Proteome of chronically versus acutely stimulated human T cells at day 8 [1-263 of 791]

Human T cells from an in vitro exhaustion model were compared eight days into culture: one set was kept under chronic stimulation and the other received a single acute stimulation. Persistent antigen-receptor signalling drives T cells toward exhaustion, a state marked by inhibitory receptors, altered metabolism and loss of function.

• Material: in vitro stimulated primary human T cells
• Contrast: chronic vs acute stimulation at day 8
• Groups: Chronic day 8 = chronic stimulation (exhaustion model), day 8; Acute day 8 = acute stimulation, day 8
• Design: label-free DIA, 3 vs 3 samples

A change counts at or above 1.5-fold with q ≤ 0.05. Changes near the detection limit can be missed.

Of 4408 proteins compared, 336 were higher and 455 lower in “Chronic day 8” than in “Acute day 8”.

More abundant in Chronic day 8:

| gene | protein id | protein | fold | replicates agreeing |
| --- | --- | --- | --- | --- |
| CDC23 | Q9UJX2 | Cell division cycle protein 23 homolog | 29× | 3/3 |
| GZMB | P10144 | Granzyme B | 18× | 3/3 |
| XCL1 | P47992 | Lymphotactin | 17× | 3/3 |
| RAB3A | P20336 | Ras-related protein Rab-3A | 15× | 3/3 |
| WDR75 | Q8IWA0 | WD repeat-containing protein 75 | 13× | 3/3 |
| QPCTL | Q9NXS2 | Glutaminyl-peptide cyclotransferase-like protein | 13× | 3/3 |
| AK4 | P27144 | Adenylate kinase 4, mitochondrial | 11× | 3/3 |
| LAG3 | P18627 | Lymphocyte activation gene 3 protein | 11× | 3/3 |
| LIF | P15018 | Leukemia inhibitory factor | 11× | 3/3 |
| TMEM165 | Q9HC07 | Putative divalent cation/proton antiporter TMEM165 | 11× | 3/3 |
| MCAM | P43121 | Cell surface glycoprotein MUC18 | 11× | 3/3 |
| SLC39A14 | Q15043 | Metal cation symporter ZIP14 | 9.5× | 3/3 |
| HK3 | P52790 | Hexokinase-3 | 9.4× | 3/3 |
| CKB | P12277 | Creatine kinase B-type | 8.8× | 3/3 |
| MYO5A | Q9Y4I1 | Unconventional myosin-Va | 8.5× | 3/3 |
| CD70 | P32970 | CD70 antigen | 8.4× | 3/3 |
| PSTPIP2 | Q9H939 | Proline-serine-threonine phosphatase-interacting protein 2 | 8.1× | 3/3 |
| SLC7A5 | Q01650 | Large neutral amino acids transporter small subunit 1 | 7.8× | 3/3 |
| RILPL2 | Q969X0 | RILP-like protein 2 | 7.8× | 3/3 |
| NDFIP2 | Q9NV92 | NEDD4 family-interacting protein 2 | 7.5× | 3/3 |
| BPGM | P07738 | Bisphosphoglycerate mutase | 7.3× | 3/3 |
| PYCR1 | P32322 | Pyrroline-5-carboxylate reductase 1, mitochondrial | 7× | 3/3 |
| RPL22L1 | Q6P5R6 | Ribosomal protein eL22-like | 6.7× | 3/3 |
| GRAMD1A | Q96CP6 | Protein Aster-A | 6.6× | 3/3 |
| LIMA1 | Q9UHB6 | LIM domain and actin-binding protein 1 | 6.5× | 3/3 |
| PLOD3 | O60568 | Multifunctional procollagen lysine hydroxylase and glycosyltransferase LH3 | 6.5× | 3/3 |
| GNA15 | P30679 | Guanine nucleotide-binding protein subunit alpha-15 | 6.1× | 3/3 |
| P4HA1 | P13674 | Prolyl 4-hydroxylase subunit alpha-1 | 6× | 3/3 |
| GPT2 | Q8TD30 | Alanine aminotransferase 2 | 5.9× | 3/3 |
| ABITRAM | Q9NX38 | Protein Abitram | 5.9× | 3/3 |
| NAMPT | P43490 | Nicotinamide phosphoribosyltransferase | 5.9× | 3/3 |
| SLC3A2 | P08195 | Amino acid transporter heavy chain SLC3A2 | 5.5× | 3/3 |
| RFTN1 | Q14699 | Raftlin | 5.5× | 3/3 |
| IL4I1 | Q96RQ9 | L-amino-acid oxidase | 5.5× | 3/3 |
| HK2 | P52789 | Hexokinase-2 | 5.4× | 3/3 |
| SLC25A32 | Q9H2D1 | Solute carrier family 25 member 32 | 5.4× | 3/3 |
| CTH | P32929 | Cystathionine gamma-lyase | 5.4× | 3/3 |
| SERPINH1 | P50454 | Serpin H1 | 5.3× | 3/3 |
| MAOA | P21397 | Amine oxidase [flavin-containing] A | 5.2× | 3/3 |
| TYSND1 | Q2T9J0 | Peroxisomal leader peptide-processing protease | 5.2× | 3/3 |
| ICAM1 | P05362 | Intercellular adhesion molecule 1 | 5.1× | 3/3 |
| GOLIM4 | O00461 | Golgi integral membrane protein 4 | 5.1× | 3/3 |
| ZBTB32 | Q9Y2Y4 | Zinc finger and BTB domain-containing protein 32 | 5× | 3/3 |
| SH2D2A | Q9NP31 | SH2 domain-containing protein 2A | 4.9× | 3/3 |
| HMGN5 | P82970 | High mobility group nucleosome-binding domain-containing protein 5 | 4.7× | 3/3 |
| IRF2BPL | Q9H1B7 | Probable E3 ubiquitin-protein ligase IRF2BPL | 4.7× | 3/3 |
| RAB13 | P51153 | Ras-related protein Rab-13 | 4.5× | 3/3 |
| DBN1 | Q16643 | Drebrin | 4.4× | 3/3 |
| SLC25A19 | Q9HC21 | Mitochondrial thiamine pyrophosphate carrier | 4.2× | 3/3 |
| MBOAT7 | Q96N66 | Membrane-bound acylglycerophosphatidylinositol O-acyltransferase MBOAT7 | 4.2× | 3/3 |
| ODR4 | Q5SWX8 | Protein odr-4 homolog | 4.1× | 3/3 |
| ADAM9 | Q13443 | Disintegrin and metalloproteinase domain-containing protein 9 | 3.9× | 3/3 |
| PLIN2 | Q99541 | Perilipin-2 | 3.9× | 3/3 |
| ARG2 | P78540 | Arginase-2, mitochondrial | 3.9× | 3/3 |
| FAM3C | Q92520 | Protein FAM3C | 3.8× | 3/3 |
| AK6 | Q9Y3D8 | Adenylate kinase isoenzyme 6 | 3.8× | 3/3 |
| GNL3 | Q9BVP2 | Guanine nucleotide-binding protein-like 3 | 3.8× | 3/3 |
| WDR12 | Q9GZL7 | Ribosome biogenesis protein WDR12 | 3.7× | 3/3 |
| TTF1 | Q15361 | Transcription termination factor 1 | 3.7× | 3/3 |
| TMA16 | Q96EY4 | Translation machinery-associated protein 16 | 3.7× | 3/3 |
| OXA1L | Q15070 | Mitochondrial inner membrane protein OXA1L | 3.7× | 3/3 |
| BAZ1A | Q9NRL2 | Bromodomain adjacent to zinc finger domain protein 1A | 3.6× | 3/3 |
| GSDME | O60443 | Gasdermin-E | 3.6× | 3/3 |
| PSPH | P78330 | Phosphoserine phosphatase | 3.6× | 3/3 |
| BCAT1 | P54687 | Branched-chain-amino-acid aminotransferase, cytosolic | 3.5× | 3/3 |
| CLIC4 | Q9Y696 | Chloride intracellular channel protein 4 | 3.5× | 3/3 |
| HSP90AA2P | Q14568 | Heat shock protein HSP 90-alpha A2 | 3.5× | 3/3 |
| PLPP1 | O14494 | Phospholipid phosphatase 1 | 3.4× | 3/3 |
| ENDOD1 | O94919 | Endonuclease domain-containing 1 protein | 3.4× | 3/3 |
| PYCR2 | Q96C36 | Pyrroline-5-carboxylate reductase 2 | 3.4× | 3/3 |
| PGRMC1 | O00264 | Membrane-associated progesterone receptor component 1 | 3.4× | 3/3 |
| CD55 | P08174 | Complement decay-accelerating factor | 3.4× | 3/3 |
| RRP12 | Q5JTH9 | RRP12-like protein | 3.3× | 3/3 |
| EED | O75530 | Polycomb protein EED | 3.3× | 3/3 |
| CTU1 | Q7Z7A3 | Cytoplasmic tRNA 2-thiolation protein 1 | 3.3× | 3/3 |
| JUNB | P17275 | Transcription factor JunB | 3.3× | 3/3 |
| PTRH2 | Q9Y3E5 | Peptidyl-tRNA hydrolase 2, mitochondrial | 3.3× | 3/3 |
| GPD2 | P43304 | Glycerol-3-phosphate dehydrogenase, mitochondrial | 3.2× | 3/3 |
| NUDT4 | Q9NZJ9 | Diphosphoinositol polyphosphate phosphohydrolase 2 | 3.2× | 3/3 |
| GALNT2 | Q10471 | Polypeptide N-acetylgalactosaminyltransferase 2 | 3.2× | 3/3 |
| DDX21 | Q9NR30 | Nucleolar RNA helicase 2 | 3.2× | 3/3 |
| PES1 | O00541 | Pescadillo homolog | 3.2× | 3/3 |
| EXOSC4 | Q9NPD3 | Exosome complex component RRP41 | 3.2× | 3/3 |
| PPP1R9B | Q96SB3 | Neurabin-2 | 3.1× | 3/3 |
| CLK3 | P49761 | Dual specificity protein kinase CLK3 | 3.1× | 3/3 |
| BCLAF1 | Q9NYF8 | Bcl-2-associated transcription factor 1 | 3.1× | 3/3 |
| TIMM23 | O14925 | Mitochondrial import inner membrane translocase subunit Tim23 | 3.1× | 3/3 |
| YRDC | Q86U90 | Threonylcarbamoyl-AMP synthase | 3.1× | 3/3 |
| MYO1E | Q12965 | Unconventional myosin-Ie | 3.1× | 3/3 |
| RTN4 | Q9NQC3 | Reticulon-4 | 3× | 3/3 |
| CDK5RAP1 | Q96SZ6 | Mitochondrial tRNA methylthiotransferase CDK5RAP1 | 3× | 3/3 |
| BOP1 | Q14137 | Ribosome biogenesis protein BOP1 | 3× | 3/3 |
| WBP4 | O75554 | WW domain-binding protein 4 | 3× | 3/3 |
| SPART | Q8N0X7 | Spartin | 2.9× | 3/3 |
| FAM162A | Q96A26 | Protein FAM162A | 2.9× | 3/3 |
| PNPT1 | Q8TCS8 | Polyribonucleotide nucleotidyltransferase 1, mitochondrial | 2.9× | 3/3 |
| MIX23 | Q4VC31 | Protein MIX23 | 2.9× | 3/3 |
| RRP1 | P56182 | Ribosomal RNA processing protein 1 homolog A | 2.8× | 3/3 |
| SLC1A5 | Q15758 | Neutral amino acid transporter B(0) | 2.7× | 3/3 |
| CENPH | Q9H3R5 | Centromere protein H | 2.7× | 3/3 |
| MAPK8 | P45983 | Mitogen-activated protein kinase 8 | 2.7× | 3/3 |
| PRDX4 | Q13162 | Peroxiredoxin-4 | 2.7× | 3/3 |
| PNN | Q9H307 | Pinin | 2.7× | 3/3 |
| MTHFD1L | Q6UB35 | Monofunctional C1-tetrahydrofolate synthase, mitochondrial | 2.7× | 3/3 |
| MTFP1 | Q9UDX5 | Mitochondrial fission process protein 1 | 2.7× | 3/3 |
| CARM1 | Q86X55 | Histone-arginine methyltransferase CARM1 | 2.7× | 3/3 |
| DHODH | Q02127 | Dihydroorotate dehydrogenase (quinone), mitochondrial | 2.7× | 3/3 |
| ANKZF1 | Q9H8Y5 | tRNA endonuclease ANKZF1 | 2.6× | 3/3 |
| MICAL2 | O94851 | [F-actin]-monooxygenase MICAL2 | 2.6× | 3/3 |
| DNAJC19 | Q96DA6 | Mitochondrial import inner membrane translocase subunit TIM14 | 2.6× | 3/3 |
| KPNA4 | O00629 | Importin subunit alpha-3 | 2.6× | 3/3 |
| IVNS1ABP | Q9Y6Y0 | Influenza virus NS1A-binding protein | 2.6× | 3/3 |
| EBNA1BP2 | Q99848 | Probable rRNA-processing protein EBP2 | 2.6× | 3/3 |
| DDX50 | Q9BQ39 | ATP-dependent RNA helicase DDX50 | 2.6× | 3/3 |
| PIP5K1A | Q99755 | Phosphatidylinositol 4-phosphate 5-kinase type-1 alpha | 2.6× | 3/3 |
| EXOSC5 | Q9NQT4 | Exosome complex component RRP46 | 2.6× | 3/3 |
| ZC3H8 | Q8N5P1 | Zinc finger CCCH domain-containing protein 8 | 2.6× | 3/3 |
| GRPEL1 | Q9HAV7 | GrpE protein homolog 1, mitochondrial | 2.6× | 3/3 |
| NOP2 | P46087 | 28S rRNA (cytosine(4447)-C(5))-methyltransferase | 2.5× | 3/3 |
| ARL3 | P36405 | ADP-ribosylation factor-like protein 3 | 2.5× | 3/3 |
| CCDC51 | Q96ER9 | Mitochondrial potassium channel | 2.5× | 3/3 |
| SLC16A3 | O15427 | Monocarboxylate transporter 4 | 2.5× | 3/3 |
| NOC2L | Q9Y3T9 | Nucleolar complex protein 2 homolog | 2.5× | 3/3 |
| FUT8 | Q9BYC5 | Alpha-(1,6)-fucosyltransferase | 2.5× | 3/3 |
| ECI2 | O75521 | Enoyl-CoA delta isomerase 2 | 2.5× | 3/3 |
| RSL1D1 | O76021 | Ribosomal L1 domain-containing protein 1 | 2.5× | 3/3 |
| MIPEP | Q99797 | Mitochondrial intermediate peptidase | 2.5× | 3/3 |
| P4HA2 | O15460 | Prolyl 4-hydroxylase subunit alpha-2 | 2.5× | 3/3 |
| PDHX | O00330 | Pyruvate dehydrogenase protein X component, mitochondrial | 2.4× | 3/3 |
| TBRG4 | Q969Z0 | FAST kinase domain-containing protein 4 | 2.4× | 3/3 |
| IKBIP | Q70UQ0 | Inhibitor of nuclear factor kappa-B kinase-interacting protein | 2.4× | 3/3 |

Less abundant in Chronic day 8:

| gene | accession | protein name | fold | replicates agreeing |
| --- | --- | --- | --- | --- |
| ITGAM | P11215 | Integrin alpha-M | 62× | 3/3 |
| GLUL | P15104 | Glutamine synthetase | 44× | 3/3 |
| LIME1 | Q9H400 | Lck-interacting transmembrane adapter 1 | 23× | 3/3 |
| SELL | P14151 | L-selectin | 17× | 3/3 |
| TRAT1 | Q6PIZ9 | T-cell receptor-associated transmembrane adapter 1 | 14× | 3/3 |
| VAMP3 | Q15836 | Vesicle-associated membrane protein 3 | 14× | 3/3 |
| MYO1F | O00160 | Unconventional myosin-If | 13× | 3/3 |
| GIMAP4 | Q9NUV9 | GTPase IMAP family member 4 | 13× | 3/3 |
| KLF13 | Q9Y2Y9 | Krueppel-like factor 13 | 12× | 3/3 |
| BIN2 | Q9UBW5 | Bridging integrator 2 | 12× | 3/3 |
| SAMHD1 | Q9Y3Z3 | Deoxynucleoside triphosphate triphosphohydrolase SAMHD1 | 12× | 3/3 |
| CTSH | P09668 | Pro-cathepsin H | 8.9× | 3/3 |
| ARHGAP45 | Q92619 | Rho GTPase-activating protein 45 | 8.7× | 3/3 |
| RASA3 | Q14644 | Ras GTPase-activating protein 3 | 8.3× | 3/3 |
| GIMAP7 | Q8NHV1 | GTPase IMAP family member 7 | 8.3× | 3/3 |
| ITGA4 | P13612 | Integrin alpha-4 | 8.2× | 3/3 |
| LGALS9 | O00182 | Galectin-9 | 8.1× | 3/3 |
| GIMAP1 | Q8WWP7 | GTPase IMAP family member 1 | 7.9× | 3/3 |
| RIPOR2 | Q9Y4F9 | Rho family-interacting cell polarization regulator 2 | 7.9× | 3/3 |
| CDC25B | P30305 | M-phase inducer phosphatase 2 | 7.6× | 3/3 |
| SUN2 | Q9UH99 | SUN domain-containing protein 2 | 7.6× | 3/3 |
| DPP4 | P27487 | Dipeptidyl peptidase 4 | 7.6× | 3/3 |
| IKBKE | Q14164 | Inhibitor of nuclear factor kappa-B kinase subunit epsilon | 7.5× | 3/3 |
| ADA2 | Q9NZK5 | Adenosine deaminase 2 | 7.5× | 3/3 |
| HLA-DPB1 | P04440 | HLA class II histocompatibility antigen, DP beta 1 chain | 7.5× | 3/3 |
| KCNA3 | P22001 | Potassium voltage-gated channel subfamily A member 3 | 7.4× | 3/3 |
| SLFN5 | Q08AF3 | Schlafen family member 5 | 7.4× | 3/3 |
| FYB1 | O15117 | FYN-binding protein 1 | 7.1× | 3/3 |
| SKAP1 | Q86WV1 | Src kinase-associated phosphoprotein 1 | 6.7× | 3/3 |
| TNIK | Q9UKE5 | TRAF2 and NCK-interacting protein kinase | 6.6× | 3/3 |
| TAB2 | Q9NYJ8 | TGF-beta-activated kinase 1 and MAP3K7-binding protein 2 | 6.5× | 3/3 |
| CD247 | P20963 | T-cell surface glycoprotein CD3 zeta chain | 6.4× | 3/3 |
| PRKACB | P22694 | cAMP-dependent protein kinase catalytic subunit beta | 6.3× | 3/3 |
| CNN2 | Q99439 | Calponin-2 | 6.3× | 3/3 |
| ACSS1 | Q9NUB1 | Acetyl-coenzyme A synthetase 2-like, mitochondrial | 6.2× | 3/3 |
| GIMAP6 | Q6P9H5 | GTPase IMAP family member 6 | 6.2× | 3/3 |
| LGALS9B | Q3B8N2 | Galectin-9B | 6.2× | 3/3 |
| CD3G | P09693 | T-cell surface glycoprotein CD3 gamma chain | 6.2× | 3/3 |
| CASP1 | P29466 | Caspase-1 | 5.9× | 3/3 |
| NPC2 | P61916 | NPC intracellular cholesterol transporter 2 | 5.9× | 3/3 |
| GYG1 | P46976 | Glycogenin-1 | 5.8× | 3/3 |
| SYNE2 | Q8WXH0 | Nesprin-2 | 5.8× | 3/3 |
| GALT | P07902 | Galactose-1-phosphate uridylyltransferase | 5.7× | 3/3 |
| FBXO6 | Q9NRD1 | F-box only protein 6 | 5.7× | 3/3 |
| GBP5 | Q96PP8 | Guanylate-binding protein 5 | 5.6× | 3/3 |
| PAPOLG | Q9BWT3 | Poly(A) polymerase gamma | 5.5× | 3/3 |
| ADD1 | P35611 | Alpha-adducin | 5.5× | 3/3 |
| ADD3 | Q9UEY8 | Gamma-adducin | 5.4× | 3/3 |
| PTPRCAP | Q14761 | Protein tyrosine phosphatase receptor type C-associated protein | 5.4× | 3/3 |
| OPTN | Q96CV9 | Optineurin | 5.4× | 3/3 |
| TWF1 | Q12792 | Twinfilin-1 | 5.4× | 3/3 |
| WDR37 | Q9Y2I8 | WD repeat-containing protein 37 | 5.4× | 3/3 |
| ARHGAP15 | Q53QZ3 | Rho GTPase-activating protein 15 | 5.3× | 3/3 |
| PYCARD | Q9ULZ3 | Apoptosis-associated speck-like protein containing a CARD | 5.3× | 3/3 |
| RASGRP2 | Q7LDG7 | RAS guanyl-releasing protein 2 | 5.2× | 3/3 |
| ACSF3 | Q4G176 | Malonate--CoA ligase ACSF3, mitochondrial | 5.2× | 3/3 |
| CARHSP1 | Q9Y2V2 | Calcium-regulated heat-stable protein 1 | 5.1× | 3/3 |
| ITGB1 | P05556 | Integrin beta-1 | 5.1× | 3/3 |
| ADA | P00813 | Adenosine deaminase | 5× | 3/3 |
| ALOX5AP | P20292 | Arachidonate 5-lipoxygenase-activating protein | 5× | 3/3 |
| UGP2 | Q16851 | UTP--glucose-1-phosphate uridylyltransferase | 4.9× | 3/3 |
| ICAM2 | P13598 | Intercellular adhesion molecule 2 | 4.8× | 3/3 |
| S1PR4 | O95977 | Sphingosine 1-phosphate receptor 4 | 4.8× | 3/3 |
| CD84 | Q9UIB8 | SLAM family member 5 | 4.7× | 3/3 |
| MAP4K1 | Q92918 | Mitogen-activated protein kinase kinase kinase kinase 1 | 4.7× | 3/3 |
| PCLAF | Q15004 | PCNA-associated factor | 4.6× | 3/3 |
| NDRG1 | Q92597 | Protein NDRG1 | 4.6× | 3/3 |
| SLC12A7 | Q9Y666 | Solute carrier family 12 member 7 | 4.5× | 3/3 |
| EPB41 | P11171 | Protein 4.1 | 4.5× | 3/3 |
| BCL10 | O95999 | B-cell lymphoma/leukemia 10 | 4.5× | 3/3 |
| SEC14L1 | Q92503 | SEC14-like protein 1 | 4.5× | 3/3 |
| ATP2B4 | P23634 | Plasma membrane calcium-transporting ATPase 4 | 4.4× | 3/3 |
| EVI2B | P34910 | Protein EVI2B | 4.3× | 3/3 |
| GPATCH11 | Q8N954 | G patch domain-containing protein 11 | 4.3× | 3/3 |
| PCIF1 | Q9H4Z3 | mRNA (2'-O-methyladenosine-N(6)-)-methyltransferase | 4.3× | 3/3 |
| HLA-DPA1 | P20036 | HLA class II histocompatibility antigen, DP alpha 1 chain | 4.3× | 3/3 |
| GMFG | O60234 | Glia maturation factor gamma | 4.3× | 3/3 |
| CORO7 | P57737 | Coronin-7 | 4.3× | 3/3 |
| NRM | Q8IXM6 | Nurim | 4.3× | 3/3 |
| NCF2 | P19878 | Neutrophil cytosol factor 2 | 4.3× | 3/3 |
| MAP3K7 | O43318 | Mitogen-activated protein kinase kinase kinase 7 | 4.1× | 3/3 |
| CASP4 | P49662 | Caspase-4 | 4.1× | 3/3 |
| CD6 | P30203 | T-cell differentiation antigen CD6 | 4.1× | 3/3 |
| LNPEP | Q9UIQ6 | Leucyl-cystinyl aminopeptidase | 4.1× | 3/3 |
| TSPAN14 | Q8NG11 | Tetraspanin-14 | 4.1× | 3/3 |
| DTX3L | Q8TDB6 | E3 ubiquitin-protein ligase DTX3L | 4.1× | 3/3 |
| CBFB | Q13951 | Core-binding factor subunit beta | 4.1× | 3/3 |
| CCM2 | Q9BSQ5 | Cerebral cavernous malformations 2 protein | 4.1× | 3/3 |
| CYTH1 | Q15438 | Cytohesin-1 | 4.1× | 3/3 |
| GSTK1 | Q9Y2Q3 | Glutathione S-transferase kappa 1 | 4× | 3/3 |
| PEPD | P12955 | Xaa-Pro dipeptidase | 4× | 3/3 |
| FGD3 | Q5JSP0 | FYVE, RhoGEF and PH domain-containing protein 3 | 4× | 3/3 |
| SREK1 | Q8WXA9 | Splicing regulatory glutamine/lysine-rich protein 1 | 4× | 3/3 |
| ARRB1 | P49407 | Beta-arrestin-1 | 4× | 3/3 |
| INPP4A | Q96PE3 | Inositol polyphosphate-4-phosphatase type I A | 3.9× | 3/3 |
| DCK | P27707 | Deoxycytidine kinase | 3.9× | 3/3 |
| LIMD2 | Q9BT23 | LIM domain-containing protein 2 | 3.9× | 3/3 |
| CTSA | P10619 | Lysosomal protective protein | 3.9× | 3/3 |
| IQGAP2 | Q13576 | Ras GTPase-activating-like protein IQGAP2 | 3.8× | 3/3 |
| PAK1 | Q13153 | Serine/threonine-protein kinase PAK 1 | 3.8× | 3/3 |
| CENPE | Q02224 | Centromere-associated protein E | 3.8× | 3/3 |
| PXN | P49023 | Paxillin | 3.8× | 3/3 |
| SKAP2 | O75563 | Src kinase-associated phosphoprotein 2 | 3.8× | 3/3 |
| DPYD | Q12882 | Dihydropyrimidine dehydrogenase [NADP(+)] | 3.7× | 3/3 |
| THEMIS2 | Q5TEJ8 | Protein THEMIS2 | 3.7× | 3/3 |
| STMN1 | P16949 | Stathmin | 3.7× | 3/3 |
| POGLUT3 | Q7Z4H8 | Protein O-glucosyltransferase 3 | 3.7× | 3/3 |
| DOCK9 | Q9BZ29 | Dedicator of cytokinesis protein 9 | 3.7× | 3/3 |
| RCSD1 | Q6JBY9 | CapZ-interacting protein | 3.7× | 3/3 |
| STK10 | O94804 | Serine/threonine-protein kinase 10 | 3.7× | 3/3 |
| S100A4 | P26447 | Protein S100-A4 | 3.7× | 3/3 |
| KDM6A | O15550 | Lysine-specific demethylase 6A | 3.6× | 3/3 |
| OSTF1 | Q92882 | Osteoclast-stimulating factor 1 | 3.6× | 3/3 |
| UAP1L1 | Q3KQV9 | UDP-N-acetylhexosamine pyrophosphorylase-like protein 1 | 3.6× | 3/3 |
| RHOH | Q15669 | Rho-related GTP-binding protein RhoH | 3.5× | 3/3 |
| SH3BGRL | O75368 | Adapter SH3BGRL | 3.5× | 3/3 |
| GIMAP5 | Q96F15 | GTPase IMAP family member 5 | 3.5× | 3/3 |
| HPGD | P15428 | 15-hydroxyprostaglandin dehydrogenase [NAD(+)] | 3.5× | 3/3 |
| SOS1 | Q07889 | Son of sevenless homolog 1 | 3.5× | 3/3 |
| PTPRJ | Q12913 | Receptor-type tyrosine-protein phosphatase eta | 3.5× | 3/3 |
| GRAP2 | O75791 | GRB2-related adapter protein 2 | 3.4× | 3/3 |
| ANKFY1 | Q9P2R3 | Rabankyrin-5 | 3.4× | 3/3 |
| TPP1 | O14773 | Tripeptidyl-peptidase 1 | 3.4× | 3/3 |
| ELMO2 | Q96JJ3 | Engulfment and cell motility protein 2 | 3.4× | 3/3 |
| ACTN2 | P35609 | Alpha-actinin-2 | 3.3× | 3/3 |
| KIF21A | Q7Z4S6 | Kinesin-like protein KIF21A | 3.3× | 3/3 |
| PDP1 | Q9P0J1 | [Pyruvate dehydrogenase [acetyl-transferring]]-phosphatase 1, mitochondrial | 3.3× | 3/3 |
| GMFB | P60983 | Glia maturation factor beta | 3.3× | 3/3 |
| MYH11 | P35749 | Myosin-11 | 3.3× | 3/3 |
| SLC1A4 | P43007 | Neutral amino acid transporter A | 3.3× | 3/3 |
| RRAGC | Q9HB90 | Ras-related GTP-binding protein C | 3.3× | 3/3 |
| DGKA | P23743 | Diacylglycerol kinase alpha | 3.3× | 3/3 |

Chronically stimulated cells show more granzyme B, XCL1, LAG3, CD70 and LIF, together with several enzymes that are classic hypoxia-inducible targets (AK4, BPGM, P4HA1, PLOD3). Proteins associated with resting T cells are reduced, including L-selectin, GIMAP family GTPases, KLF13, the Kv1.3 channel KCNA3 and glutamine synthetase. As the acute cells are returning toward rest by day 8, the contrast mixes exhaustion with ongoing activation versus quiescence.